Title: Stmn4 (Stathmin-4) in Rattus norvegicus [P63043]

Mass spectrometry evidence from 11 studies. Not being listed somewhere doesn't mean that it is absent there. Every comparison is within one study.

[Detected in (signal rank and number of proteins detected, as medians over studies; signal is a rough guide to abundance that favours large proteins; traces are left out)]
- lateral septum  no. 1900 of 3800 (1 study)
- nucleus accumbens  no. 2400 of 5900 (2 studies, 2200 to 2600)
- cortical neurons  no. 2600 of 4700 (1 study)
- spinal cord  no. 2700 of 4900 (3 studies, 2000 to 3300)
- frontal cortex  no. 3400 of 6700 (1 study)
- hippocampus  no. 5100 of 8500 (2 studies, 4200 to 5900)

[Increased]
- hippocampus of 8.5-month-old male rats; NHE6 knockout vs wild type: 1.3× (n=7)

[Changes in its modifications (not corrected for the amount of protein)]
- Y107 phosphorylation (P63043): kidney of Wistar rats; cyclosporine A (3 days) vs saline vehicle: 1.6× lower (n=4)